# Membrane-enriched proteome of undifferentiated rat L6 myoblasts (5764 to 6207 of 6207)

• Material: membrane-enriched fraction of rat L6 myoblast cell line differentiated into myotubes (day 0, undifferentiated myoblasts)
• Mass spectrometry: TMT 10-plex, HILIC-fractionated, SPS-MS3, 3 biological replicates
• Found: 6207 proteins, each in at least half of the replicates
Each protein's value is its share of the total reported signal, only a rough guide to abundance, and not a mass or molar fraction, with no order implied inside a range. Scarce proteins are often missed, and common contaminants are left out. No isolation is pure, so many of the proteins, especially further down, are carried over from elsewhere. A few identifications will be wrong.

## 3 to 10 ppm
• Abhd10 (Isoform of Q5I0K5, Abhd10 protein)
• Actn2 (Protein Actn2)
• Adamtsl2 (Protein Adamtsl2)
• Adar (Isoform of P55266, Adenosine deaminase, RNA-specific, isoform CRA_b)
• Adprhl1 (Isoform of Q5XIB3, ADP-ribosylhydrolase like 1, isoform CRA_a)
• Adrbk1 (Isoform of P26817, Beta-adrenergic receptor kinase 1)
• Aff4 (AF4/FMR2 family, member 4 (Predicted))
• Agpat2 (1-acyl-sn-glycerol-3-phosphate acyltransferase)
• Ahcyl2 (Adenosylhomocysteinase)
• Angpt1 (Isoform of O35460, Angiopoietin 1, isoform CRA_a)
• Ankrd10 (Protein Ankrd10)
• Ankrd40 (Ankrd40 protein)
• Ap3m2 (AP-3 complex subunit mu-2)
• Apc (Isoform of P70478, Adenomatous polyposis coli protein)
• Arl2 (Isoform of O08697, ADP-ribosylation factor-like 2, isoform CRA_a)
• Ascc1 (Activating signal cointegrator 1 complex subunit 1, isoform CRA_b)
• Asmtl (Protein Asmtl)
• Atpaf1 (ATP synthase mitochondrial F1 complex assembly factor 1 (Predicted), isoform CRA_a)
• Bbs7 (Bardet-Biedl syndrome 7)
• Bcl2l2 (Bcl-2-like protein 2)
• Bloc1s4 (Cappuccino homolog (Mouse))
• Brd1 (Bromodomain containing 1 (Predicted))
• Brk1 (Protein Brk1)
• Bsdc1 (Protein Bsdc1)
• Btd (Biotinidase)
• Camkk2 (Isoform of O88831, Calcium/calmodulin-dependent protein kinase kinase 2)
• Casc3 (Protein CASC3)
• Cavin1 (Caveolae-associated protein 1)
• Cbx4 (Protein Cbx4)
• Ccdc28a (Coiled-coil domain containing 28A)
• Ccdc43 (Coiled-coil domain-containing protein 43)
• Ccndbp1 (Isoform of Q5BK06, Cyclin-D1-binding protein 1)
• Ccnt2 (Cyclin T2 (Predicted))
• Cfap298 (Cilia- and flagella-associated protein 298)
• Chd2 (Protein Chd2)
• Chn1 (N-chimaerin)
• Chrna1 (Acetylcholine receptor subunit alpha)
• Ciao1 (Probable cytosolic iron-sulfur protein assembly protein CIAO1)
• Cib1 (Calcium and integrin-binding protein 1)
• Cit (Citron rho-interacting kinase)
• Ciz1 (CDKN1A interacting zinc finger protein 1 (Predicted), isoform CRA_a)
• Clic2 (Chloride intracellular channel protein 2)
• Cnot6 (CCR4-NOT transcription complex subunit 6)
• Coq6 (Ubiquinone biosynthesis monooxygenase COQ6, mitochondrial)
• Coq8a (Atypical kinase COQ8A, mitochondrial)
• Crtc1 (CREB-regulated transcription coactivator 1)
• Ctu1 (Cytoplasmic tRNA 2-thiolation protein 1)
• Cxxc1 (CXXC finger 1 (PHD domain))
• Dctn3 (Protein Dctn3)
• Depdc7 (DEP domain-containing protein 7)
• Dgke (Diacylglycerol kinase)
• Dmac2 (Distal membrane-arm assembly complex protein 2)
• Dok1 (Docking protein 1)
• Dtx3l (Protein Dtx3l)
• Dusp11 (RNA/RNP complex-1-interacting phosphatase)
• Ecd (Protein Ecd)
• Ell (Protein Ell)
• Engase (Protein Engase)
• Esf1 (ESF1 homolog)
• Evi5l (Protein Evi5l)
• Exosc2 (Exosome component 2 (Predicted))
• Faap100 (Uncharacterized protein)
• Fam193a (Protein Fam193a)
• Fam208b (Protein Fam208b)
• Fastkd2 (Isoform of Q5M7V7, FAST kinase domain-containing protein 2)
• Fbxo38 (Protein Fbxo38)
• Fermt3 (Fermt3 protein)
• Ferry3 (FERRY endosomal RAB5 effector complex subunit 3)
• Fgfrl1 (Fibroblast growth factor receptor-like 1)
• Fibp (Fibp protein)
• Ficd (Protein adenylyltransferase FICD)
• Foxk2 (Forkhead box K2 (Predicted), isoform CRA_a)
• Foxp4 (Protein Foxp4)
• Frmd8 (FERM domain-containing protein 8)
• Gatad1 (Protein Gatad1)
• Gcc1 (Protein Gcc1)
• Gfod1 (Protein Gfod1)
• Gga3 (ADP-ribosylation factor-binding protein GGA3)
• Gpm6b (Isoform of Q9JJK1, Neuronal membrane glycoprotein M6-b)
• Gpr155 (G protein-coupled receptor 155 (Predicted), isoform CRA_a)
• Gsg2 (Protein Gsg2)
• Gstm4 (Glutathione S-transferase Mu 4)
• Haus1 (HAUS augmin-like complex subunit 1)
• Haus5 (Protein Haus5)
• Hebp2 (Heme binding protein 2 (Predicted), isoform CRA_b)
• Hfe2 (Isoform of Q8N7M5, Hemochromatosis type 2 (Juvenile) (Human homolog))
• Hmgcl (Hydroxymethylglutaryl-CoA lyase, mitochondrial)
• Hps5 (Protein Hps5)
• Hsf1 (Protein Hsf1)
• Icam5 (Protein Icam5)
• Ift56 (Intraflagellar transport protein 56)
• Iglon5 (Protein Iglon5)
• Ilkap (Isoform of Q9Z1Z6, Integrin-linked kinase-associated serine/threonine phosphatase 2C)
• Ino80 (Protein Ino80)
• Jpt1 (Jupiter microtubule associated homolog 1)
• Kat6a (Isoform of Q5TKR9, Histone acetyltransferase)
• Kcmf1 (Protein Kcmf1)
• Kdm3b (Protein Kdm3b)
• Kif11 (Kinesin-like protein)
• Lats1 (Non-specific serine/threonine protein kinase)
• Lhfpl2 (Lipoma HMGIC fusion partner-like 2 (Predicted))
• LOC100360200 (Protein LOC100360200)
• LOC120096281 (Heterogeneous nuclear ribonucleoprotein A3-like)
• LOC499770 (Protein LOC499770)
• Lrfn1 (Leucine-rich repeat and fibronectin type III domain-containing protein 1)
• Lrrc14 (Isoform of Q569B5, Leucine-rich repeat-containing protein 14)
• Lrrc45 (Protein Lrrc45)
• Lsmem1 (Protein Lsmem1)
• Luc7l (LUC7-like (S. cerevisiae), isoform CRA_b)
• Madd (Isoform of O08873, MAP kinase-activating death domain protein)
• Magee1 (Melanoma-associated antigen E1)
• Map3k2 (Protein Map3k2)
• Mau2 (Protein Mau2)
• Meaf6 (Protein Meaf6)
• Mex3d (Protein Mex3d)
• MGC108823 (Interferon-gamma-inducible GTPase Ifgga3 protein)
• Mib2 (E3 ubiquitin-protein ligase MIB2)
• Mink1 (Isoform of F1LP90, Misshapen-like kinase 1)
• Mios (Protein Mios)
• Mitd1 (MIT domain-containing protein 1)
• Mkln1 (Muskelin)
• Mlkl (Protein Mlkl)
• Mob3a (MOB1, Mps One Binder kinase activator-like 2A (Yeast))
• Mocs3 (Adenylyltransferase and sulfurtransferase MOCS3)
• Msh3 (Protein Msh3)
• Msrb3 (Protein Msrb3)
• Mtg1 (Mitochondrial GTPase 1)
• Myh14 (Protein Myh14)
• N4bp2l2 (NEDD4-binding protein 2-like 2)
• N6amt2 (Protein N6amt2)
• Naa38 (Protein Naa38)
• Nat14 (Protein Nat14)
• Ndor1 (NADPH-dependent diflavin oxidoreductase 1)
• Ndufaf5 (Arginine-hydroxylase NDUFAF5, mitochondrial)
• Ndufaf7 (Protein arginine methyltransferase NDUFAF7, mitochondrial)
• Nfat5 (Nuclear factor of activated T-cells 5)
• Nhp2 (Nola2 protein)
• Nif3l1 (NIF3-like protein 1)
• Nkiras2 (NFKB inhibitor interacting Ras-like protein 2 (Predicted), isoform CRA_a)
• Nog (Isoform of Q62809, Noggin)
• Nudt3 (Diphosphoinositol polyphosphate phosphohydrolase 1)
• Nuf2 (Kinetochore protein Nuf2)
• Nxn (Nucleoredoxin (Predicted), isoform CRA_a)
• Orai3 (Isoform of Q6AXR8, Protein orai-3)
• Ovca2 (Isoform of B2RYK2, Protein Ovca2)
• Parg (Isoform of Q9QYM2, Poly (ADP-ribose) glycohydrolase, isoform CRA_b)
• Pdxp (Chronophin)
• Phtf1 (Protein PHTF1)
• Pih1d1 (PIH1 domain-containing protein 1)
• Pik3r1 (Isoform of Q63787, Phosphatidylinositol 3-kinase regulatory subunit alpha)
• Pja2 (E3 ubiquitin-protein ligase Praja-2)
• Pkig (Protein Pkig)
• Pla2g4a (Cytosolic phospholipase A2)
• Pnpla2 (Patatin-like phospholipase domain-containing protein 2)
• Ppil3 (Peptidyl-prolyl cis-trans isomerase-like 3)
• Ppp1r12c (Protein Ppp1r12c)
• Prrg1 (Protein Prrg1)
• Prrx2 (Protein Prrx2)
• Psmg2 (Proteasome assembly chaperone 2)
• R3hdm1 (Protein R3hdm1)
• Rabep1 (Isoform of O35550, Rab GTPase-binding effector protein 1)
• Rasa2 (Ras GTPase-activating protein 2)
• Rbm20 (RNA-binding protein 20)
• RGD1310335 (Protein RGD1310335)
• RGD1561149 (Protein RGD1561149)
• RGD1562310 (Protein RGD1562310)
• RGD621098 (Isoform of O08654, Protein RGD621098)
• Rhox5 (Homeobox protein Rhox5)
• Rida (2-iminobutanoate/2-iminopropanoate deaminase)
• Rin2 (Protein Rin2)
• Rint1 (Protein Rint1)
• Rmnd1 (Protein Rmnd1)
• Rnf139 (Protein Rnf139)
• Rnf145 (Protein Rnf145)
• Rprd1a (Protein Rprd1a)
• Rpusd4 (Pseudouridylate synthase RPUSD4, mitochondrial)
• Samd8 (Protein Samd8)
• Senp8 (Sentrin-specific protease 8)
• Septin10 (Septin-10)
• Sin3b (Protein Sin3b)
• Slc22a5 (Isoform of O70594, Solute carrier family 22 member 5)
• Slc25a14 (Brain mitochondrial carrier protein BMCP1)
• Slc25a37 (Mitoferrin-1)
• Slc9a3r2 (Isoform of Q920G2, Na(+)/H(+) exchange regulatory cofactor NHE-RF)
• Smpx (Small muscular protein)
• Smyd2 (N-lysine methyltransferase SMYD2)
• Snx25 (Protein Snx25)
• Sp2 (Protein Sp2)
• Spsb2 (SPRY domain-containing SOCS box protein 2)
• Srgap3 (Protein Srgap3)
• Svep1 (Isoform of P0C6B8, Sushi, von Willebrand factor type A, EGF and pentraxin domain-containing protein 1)
• Synrg (Synergin gamma)
• Sytl1 (Protein Sytl1)
• Taf5 (Protein Taf5)
• Tax1bp3 (Tax1-binding protein 3)
• Tbcel (Tubulin-specific chaperone cofactor E-like protein)
• Tceanc (Protein Tceanc)
• Tdrd3 (Tudor domain-containing protein 3)
• Terf1 (Protein Terf1)
• Timm8b (Mitochondrial import inner membrane translocase subunit Tim8 B)
• Tjap1 (Protein Tjap1)
• Tlk2 (Protein Tlk2)
• Tnip1 (Protein Tnip1)
• Tnnc2 (Protein Tnnc2)
• Trip4 (Protein Trip4)
• Tsen2 (tRNA-splicing endonuclease subunit Sen2)
• Tsen34 (tRNA-splicing endonuclease subunit Sen34)
• Tspan15 (Tetraspanin)
• Tsr3 (Probable ribosome biogenesis protein C16orf42 homolog)
• Ttc21b (Protein Ttc21b)
• Ttc33 (Protein Ttc33)
• Ttc5 (Tetratricopeptide repeat protein 5)
• Ttc8 (Protein Ttc8)
• Ttpal (Protein Ttpal)
• Tubal3 (Protein Tubal3)
• Ube2f (NEDD8-conjugating enzyme UBE2F)
• Ube3d (E3 ubiquitin-protein ligase E3D)
• Usp32 (Protein Usp32)
• Vopp1 (WW domain binding protein VOPP1)
• Vrk3 (Protein Vrk3)
• Wbp1l (Isoform of P0C1G7, Putative uncharacterized protein RGD1305793)
• Wdr35 (WD repeat-containing protein 35)
• Wdr4 (tRNA (guanine-N(7)-)-methyltransferase non-catalytic subunit Wdr4)
• Wdr45 (WD repeat domain phosphoinositide-interacting protein 4)
• Wdr59 (Protein Wdr59)
• Wdr70 (WD repeat-containing protein 70)
• Wdtc1 (Protein Wdtc1)
• Wnt10b (Protein Wnt)
• Wnt5a (Isoform of Q9QXQ7, Protein Wnt)
• Wnt9a (Protein Wnt)
• Yipf1 (Protein YIPF1)
• Ypel5 (Protein yippee-like)
• Zbtb7a (Isoform of Q9QZ48, Zinc finger and BTB domain containing 7a)
• Zfp219 (Protein Zfp219)
• Zmym2 (Protein Zmym2)
• Zmynd11 (Protein Zmynd11)

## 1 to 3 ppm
• Abl1 (Tyrosine-protein kinase)
• Actr6 (ARP6 actin-related protein 6 homolog (Yeast))
• Adamts9 (A disintegrin-like and metalloprotease (Reprolysin type) with thrombospondin type 1 motif, 9 (Predicted))
• Afg2b (ATPase family gene 2 protein homolog B)
• Agtpbp1 (ATP/GTP binding protein 1 (Predicted), isoform CRA_a)
• Akap10 (Protein Akap10)
• Als2 (Isoform of P0C5Y8, Alsin)
• Amdhd2 (N-acetylglucosamine-6-phosphate deacetylase)
• Amot (Protein Amot)
• Amph (Amphiphysin)
• Ankrd44 (Protein Ankrd44)
• Anlnl1 (Protein Anlnl1)
• Ap5b1 (AP-5 complex subunit beta-1)
• Arnt (Isoform of P41739, Aryl hydrocarbon receptor nuclear translocator)
• Atf7 (Activating transcription factor 7 (Predicted), isoform CRA_a)
• Bcl2 (Isoform of P49950, Apoptosis regulator Bcl-2)
• Bicd1 (Bicaudal D homolog 1 (Drosophila) (Predicted))
• Bola3 (Protein Bola3)
• Brf1 (BRF1 homolog, subunit of RNA polymerase III transcription initiation factor IIIB (S. cerevisiae) (Predicted), isoform CRA_a)
• Cabin1 (Isoform of O88480, Calcineurin binding protein 1, isoform CRA_a)
• Cacnb3 (Voltage-dependent L-type calcium channel subunit beta-3)
• Caskin2 (Cask-interacting protein 2 (Predicted))
• Casq1 (Calsequestrin-1)
• Ccdc102a (Protein Ccdc102a)
• Ccdc71 (Coiled-coil domain-containing protein 71)
• Ccm2 (Protein Ccm2)
• Ccz1b (Protein Ccz1b)
• Cd55 (Decay accelarating factor 1, isoform CRA_d)
• Cdnf (Cerebral dopamine neurotrophic factor)
• Cnot4 (CCR4-NOT transcription complex, subunit 4)
• Crebbp (Isoform of Q6JHU9, CREB-binding protein)
• Cst7 (Cystatin F (Leukocystatin) (Predicted), isoform CRA_b)
• Cyp4f4 (Cytochrome P450 4F4)
• Daxx (Death domain-associated protein 6)
• Des (Desmin)
• Dock8 (Protein Dock8)
• Dok7 (Protein Dok7)
• Dph2 (2-(3-amino-3-carboxypropyl)histidine synthase subunit 2)
• Dtwd2 (Protein Dtwd2)
• Dtx3 (Protein Dtx3)
• Dut (Deoxyuridine 5'-triphosphate nucleotidohydrolase)
• Dync1i1 (Isoform of Q63100, Cytoplasmic dynein 1 intermediate chain 1)
• Enpep (Glutamyl aminopeptidase)
• Exosc1 (Protein Exosc1)
• Fahd2a (Oxaloacetate tautomerase Fahd2a, mitochondrial)
• Fam185a (Protein Fam185a)
• Fam208a (Protein Fam208a)
• Fam46a (Protein Fam46a)
• Fam63b (Protein Fam63b)
• Fbxl18 (Protein Fbxl18)
• Fchsd2 (Protein Fchsd2)
• Fry (Protein Fry)
• Galm (Galactose mutarotase)
• Gas1 (Protein Gas1)
• Gas2l1 (Growth arrest-specific 2 like 1 (Predicted), isoform CRA_a)
• Gigyf1 (PERQ amino acid rich, with GYF domain 1 (Predicted))
• Gm17296 (Protein Gm17296)
• Gmpr2 (GMP reductase)
• Gpn1 (LOC688393 protein)
• Gpn3 (Isoform of Q6R518, ATP binding domain 1 family, member C, isoform CRA_b)
• Gtf2e2 (Transcription initiation factor IIE subunit beta)
• Gtf2f2 (General transcription factor IIF subunit 2)
• H6pd (Hexose-6-phosphate dehydrogenase (Glucose 1-dehydrogenase) (Predicted), isoform CRA_b)
• Hapln4 (Hyaluronan and proteoglycan link protein 4 (Predicted))
• Hdac4 (Histone deacetylase 4)
• Hif1an (Hif1an protein)
• Hmg20a (High mobility group 20A (Predicted))
• Hmgn3 (Isoform of Q66H40, High mobility group nucleosome-binding domain-containing protein 3)
• Hook2 (Protein Hook2)
• Isoc2 (Isochorismatase domain-containing protein 2)
• Jak2 (Tyrosine-protein kinase JAK2)
• Kif26b (Kinesin-like protein)
• Kif2c (Isoform of Q62909, Kinesin-like protein)
• Kxd1 (KxDL motif-containing protein 1)
• LOC100364500 (Isoform of E9PTZ9, Protein LOC100364500)
• LOC684270 (Protein LOC684270)
• LOC691960 (Isoform of Q62773, Sodium/nucleoside cotransporter)
• Lpar6 (Lysophosphatidic acid receptor 6)
• Lyst (Protein Lyst)
• Lztr1 (Leucine-zipper-like transcription regulator 1)
• Maf1 (Repressor of RNA polymerase III transcription MAF1 homolog)
• Mapkap1 (Target of rapamycin complex 2 subunit MAPKAP1)
• Mapkapk5 (Protein Mapkapk5)
• Mb (Myoglobin)
• Mcc (Protein LOC100909795)
• Mien1 (Protein Mien1)
• Mknk1 (Isoform of Q4G050, MAP kinase-interacting serine/threonine-protein kinase 1)
• Mpnd (MPN domain containing)
• Mr1 (Isoform of O19477, MHC class I-like sequence (Mapped))
• Mrm1 (Protein Mrm1)
• Mrpl49 (Large ribosomal subunit protein mL49)
• Mrps17 (Protein Mrps17)
• Mthfsd (Protein Mthfsd)
• Mtrr (Methionine synthase reductase)
• Mtss1 (Metastasis suppressor 1 (Predicted), isoform CRA_a)
• Myoz2 (Myozenin 2 (Predicted), isoform CRA_a)
• Nadk2 (Isoform of Q1HCL7, NAD kinase 2, mitochondrial)
• Nde1 (Nuclear distribution protein nudE homolog 1)
• Neb (Protein Neb)
• Nefm (Neurofilament medium polypeptide)
• Nle1 (Nle1 protein)
• Nosip (Nitric oxide synthase-interacting protein)
• Nvl (Nuclear VCP-like (Predicted))
• Osbpl2 (Oxysterol-binding protein)
• Otof (Isoform of Q9ERC5, Otoferlin)
• Paat (ATPase PAAT)
• Papd5 (Isoform of A0A0G2K239, PAP associated domain containing 5 (Predicted))
• PCOLCE2 (Protein PCOLCE2)
• Phldb2 (Protein Phldb2)
• Pitpnm1 (Membrane-associated phosphatidylinositol transfer protein 1)
• Plcb4 (Isoform of Q9QW07, Phosphoinositide phospholipase C)
• Plekha1 (Protein Plekha1)
• Plekhg5 (Isoform of Q6RFZ7, Pleckstrin homology domain-containing family G member 5)
• Plekhm2 (Protein Plekhm2)
• Pms1 (Protein Pms1)
• Poll (DNA polymerase lambda)
• Polr3h (Polr3h protein)
• Polrmt (DNA-directed RNA polymerase)
• Pot1 (Protein Pot1)
• Pou2f1 (Isoform of P31503, POU domain protein)
• Ppdpf (Pancreatic progenitor cell differentiation and proliferation factor)
• Psmb8 (Isoform of P28064, Proteasome subunit beta type)
• Ptpn4 (Tyrosine-protein phosphatase non-receptor type)
• Pygm (Isoform of P09812, Alpha-1,4 glucan phosphorylase)
• Pyroxd1 (Isoform of Q68FS6, Pyridine nucleotide-disulfide oxidoreductase domain-containing protein 1)
• Q66H33 (Uncharacterized protein C3orf38 homolog)
• Q6AXM9 (RNA ligase 1)
• Rab3d (GTP-binding protein Rab-3D)
• Rbl2 (Isoform of O55081, Retinoblastoma-like 2, isoform CRA_a)
• Rbm4b (RNA-binding protein 4B)
• Rbsn (Protein Rbsn)
• RGD1308134 (Protein RGD1308134)
• RGD1308139 (Protein RGD1308139)
• RGD1309594 (Protein RGD1309594)
• RGD1559962 (Protein LOC100911856)
• RGD1562161 (Protein RGD1562161)
• Rgp1 (Protein Rgp1)
• Ric1 (Protein Ric1)
• Riox2 (Ribosomal oxygenase 2)
• Rpap2 (RNA polymerase II subunit B1 CTD phosphatase Rpap2)
• Rpap3 (RNA polymerase II-associated protein 3)
• Rpe (Ribulose-phosphate 3-epimerase)
• Rrad (Isoform of P55043, GTP-binding protein RAD)
• Rrp36 (Protein Rrp36)
• Sac3d1 (Protein Sac3d1)
• Sav1 (Isoform of A4V8B4, Protein salvador homolog 1)
• Sdhaf3 (Succinate dehydrogenase assembly factor 3, mitochondrial)
• Sema5a (Isoform of D3ZTD8, Semaphorin-5A)
• Senp1 (Protein Senp1)
• Slc35b1 (Isoform of Q6V7K3, Solute carrier family 35 member B1)
• Slc4a3 (Isoform of P23348, Anion exchange protein)
• Slc7a6os (Liver regeneration-related protein)
• Smg7 (Protein Smg7)
• Snupn (Snurportin-1)
• Sp140 (Protein Sp140)
• Srsf9 (Serine/arginine-rich splicing factor 9)
• Stx1a (Syntaxin-1A)
• Tab2 (TGF-beta-activated kinase 1 and MAP3K7-binding protein 2)
• Taf15 (Protein Taf15)
• Tdp1 (Isoform of Q4G056, Tyrosyl-DNA phosphodiesterase 1)
• Terf2ip (Telomeric repeat-binding factor 2-interacting protein 1)
• Tia1 (Protein Tia1)
• Tmcc2 (Protein Tmcc2)
• Tnrc6a (Protein Tnrc6a)
• Trim35 (Isoform of Q5RKG6, Tripartite motif protein 35)
• Trpc1 (Isoform of Q9QX01, RCG25837, isoform CRA_a)
• Trpv2 (Isoform of Q9WUD2, Transient receptor potential cation channel subfamily V member 2)
• Ttc38 (Protein Ttc38)
• Ttf1 (Homeobox protein Nkx-2.1)
• Tubb1 (Protein Tubb1)
• Twistnb (Protein Twistnb)
• Txlna (Protein Txlna)
• Ubac1 (Ubiquitin-associated domain-containing protein 1)
• Ugt1a7c (Isoform of Q64550, UDP-glucuronosyltransferase)
• Upk1a (Isoform of P80430, Cytochrome c oxidase, subunit VIb (Predicted))
• Uros (Protein Uros)
• Usp35 (Protein Usp35)
• Vamp1 (Vesicle-associated membrane protein 1)
• Vhl (von Hippel-Lindau disease tumor suppressor)
• Yeats2 (Protein Yeats2)
• Zdhhc14 (Palmitoyltransferase)
• Zfp259 (Protein Zfp259)
• Zfp295 (Protein Zfp295)
• Zfp346 (Protein Zfp346)
• Zfp532 (Protein Zfp532)
• Zfp687 (Protein Zfp687)

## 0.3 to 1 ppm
• Asgr2 (Asialoglycoprotein receptor 2)
• Cdh24 (Protein Cdh24)
• Fam206a (Protein Fam206a)
• Fgfr1op2 (FGFR1 oncogene partner 2 homolog)
• Fhl3 (Four and a half LIM domains 3 (Predicted))
• Flcn (Folliculin)
• Gid8
• Ift74 (Intraflagellar transport 74 homolog (Chlamydomonas))
• Inpp5b (Protein Inpp5b)
• Itgb1bp1 (Integrin beta 1 binding protein 1 (Predicted), isoform CRA_a)
• Klhl30 (Protein Klhl30)
• LOC100361475 (Protein LOC100361475)
• LOC100909784 (Isoform of A1A5Q0, Leiomodin-2)
• LOC291543 (Protein LOC291543)
• Mapk9 (Isoform of P49186, Mitogen-activated protein kinase)
• Mettl1 (tRNA (guanine-N(7)-)-methyltransferase)
• Pbx2 (Pre-B-cell leukemia transcription factor 2)
• Stk10 (Isoform of E9PTG8, Serine/threonine-protein kinase 10)
• Taf4a (Protein Taf4a)
• Tcp11l2 (T-complex protein 11-like protein 2)
• Tssc4 (U5 small nuclear ribonucleoprotein TSSC4)

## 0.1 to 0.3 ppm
• RGD1562165 (Protein RGD1562165)